**RIKEN cDNA 4930522L14 gene (4930522L14Rik) in Mus musculus**

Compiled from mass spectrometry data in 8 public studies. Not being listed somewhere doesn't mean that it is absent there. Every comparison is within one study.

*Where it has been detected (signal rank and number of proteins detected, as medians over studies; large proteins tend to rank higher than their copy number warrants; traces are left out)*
  KP-1 cells | rank 2300 of 3600 (1 study)
  pluripotent stem cells | rank 3200 of 7000 (1 study)
  bone marrow inflammatory monocytes | rank 3500 of 6700 (1 study)
  embryonic stem cells | rank 3100 of 5000 (2 studies, 2900 to 3400)
  CD4+ T cells | rank 4600 of 7500 (2 studies, 4400 to 4800)
  Th2 cells | rank 4900 of 7100 (1 study)

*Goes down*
  Slc33a1 knockout with empty vector vs Slc33a1 cDNA add-back [Slc33a1 knockout KPK mouse lung cancer cells]: 1.3-fold (n=3)